LOC100193714 – Universal stress family protein in Zea mays

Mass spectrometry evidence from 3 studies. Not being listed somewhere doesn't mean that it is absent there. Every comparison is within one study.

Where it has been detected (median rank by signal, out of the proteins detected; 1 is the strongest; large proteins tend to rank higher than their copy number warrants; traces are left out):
- leaf — #1000 of 1700 (1 study)
- root — #2700 of 5200 (1 study)

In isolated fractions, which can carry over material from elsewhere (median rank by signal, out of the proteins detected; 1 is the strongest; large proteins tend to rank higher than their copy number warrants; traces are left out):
- leaf, depleted of abundant proteins — #560 of 2100 (1 study)